== cyp-35a2 CYtochrome P450 family in Caenorhabditis elegans ==

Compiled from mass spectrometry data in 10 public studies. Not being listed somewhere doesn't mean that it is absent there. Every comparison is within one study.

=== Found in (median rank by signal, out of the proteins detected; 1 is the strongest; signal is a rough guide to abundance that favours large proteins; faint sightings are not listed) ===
intestine | rank 1000 of 2100 (1 study)
whole body | rank 2200 of 5200 (2 studies, 1900 to 2500)
young adult | rank 2400 of 5200 (2 studies, 1100 to 3800)
whole animal | rank 2500 of 5200 (2 studies, 1900 to 3000)
whole organism | rank 2700 of 5100 (3 studies, 1500 to 3000)

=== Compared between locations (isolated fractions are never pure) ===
Caenorhabditis elegans | gonad vs intestine, single-worm tissue | quantified only in intestine, 1 worm (n=6)
Caenorhabditis elegans | gonad vs intestine | quantified only in intestine (n=3)